Htra4 Serine protease HTRA4, Mus musculus

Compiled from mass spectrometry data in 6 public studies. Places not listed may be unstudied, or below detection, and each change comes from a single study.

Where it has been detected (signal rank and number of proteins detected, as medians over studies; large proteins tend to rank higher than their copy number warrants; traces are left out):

- frontal cortex — no. 1000 of 4200 (1 study)
- calvaria — no. 1100 of 4600 (1 study)
- nucleus pulposus — no. 2600 of 4300 (1 study)
- thoracic aorta — no. 4800 of 7900 (1 study)

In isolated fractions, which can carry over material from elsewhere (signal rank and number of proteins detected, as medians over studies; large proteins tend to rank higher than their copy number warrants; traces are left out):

- T-cell blasts, exosomes — no. 730 of 3500 (1 study)

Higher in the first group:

- high-fat diet vs regular chow diet, 6 months, in aorta of Ldlr-deficient mice: quantified only in HFD 6 months (n=4)

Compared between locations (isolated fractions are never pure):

- TIS vs parental cell lysate, in Mus musculus T-cell blasts: quantified only in CD4 TIS (n=3)
- exosomes vs parental cell lysate, in Mus musculus T-cell blasts: 46x higher (n=3)